Deup1 (Deuterosome assembly protein 1) in Mus musculus

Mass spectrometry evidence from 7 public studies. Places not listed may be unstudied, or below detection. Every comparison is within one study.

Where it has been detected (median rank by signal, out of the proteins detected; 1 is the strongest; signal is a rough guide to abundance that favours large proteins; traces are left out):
* pancreatic islets	rank 740 of 8500 (2 studies, 520 to 970)
* cortical GFP-negative cells	rank 1900 of 4700 (1 study)
* testis	rank 3500 of 5900 (3 studies, 3300 to 4300)

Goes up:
* round spermatids vs late diplotene spermatocytes [sorted male germ cells from mouse testis]: quantified only in Round spermatids (n=3)

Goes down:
* Mov10l1 conditional knockout vs littermate control [testes of adult mice]: 11× (n=5)